Mycobacterium tuberculosis hadB – (3R)-hydroxyacyl-ACP dehydratase subunit HadB [I6WYY7]

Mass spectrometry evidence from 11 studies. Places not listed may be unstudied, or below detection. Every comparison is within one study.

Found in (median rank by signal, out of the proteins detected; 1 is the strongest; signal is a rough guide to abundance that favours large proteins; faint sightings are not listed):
• cultured cells [rank 170 of 2100 (10 studies, middle half 130 to 230)]

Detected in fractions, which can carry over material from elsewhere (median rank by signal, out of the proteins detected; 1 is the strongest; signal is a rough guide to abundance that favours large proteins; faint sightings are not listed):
• cultured cells, culture medium [rank 84 of 760 (2 studies, 66 to 100)]

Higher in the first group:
• acid stress pH 4.5 vs pH 6.5 — culture filtrate of Mycobacterium tuberculosis clinical isolate S169 cultures — 1.6-fold (n=3)